**Cell wall integrity protein scw1 (scw1), Schizosaccharomyces pombe [O74452]**

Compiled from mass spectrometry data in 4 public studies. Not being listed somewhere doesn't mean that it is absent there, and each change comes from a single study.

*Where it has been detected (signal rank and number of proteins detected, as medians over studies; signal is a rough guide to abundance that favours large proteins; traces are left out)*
• cultured cells  rank 1500 of 3000 (2 studies)

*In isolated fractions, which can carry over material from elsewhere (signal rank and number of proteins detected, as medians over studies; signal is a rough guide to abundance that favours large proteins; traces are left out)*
• cultured cells, culture medium  rank 460 of 2800 (1 study)

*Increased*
• thiamine (3 h, slp1 repression) vs no thiamine (3 h) — fission yeast p41-nmt1:slp1 cells grown in EMM — 1.8-fold (n=4)
• thiamine (4 h, slp1 repression) vs 0 h — fission yeast p41-nmt1:slp1 cells grown in EMM — 2.1-fold (n=4)
• thiamine (5 h, slp1 repression) vs 0 h — fission yeast p41-nmt1:slp1 cells grown in EMM — 2-fold (n=4)
• thiamine (6 h, slp1 repression) vs 0 h — fission yeast p41-nmt1:slp1 cells grown in EMM — 1.5-fold (n=4)

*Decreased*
• phosphate-free medium for 24 h vs before starvation — Schizosaccharomyces pombe whole-cell lysates — 1.5-fold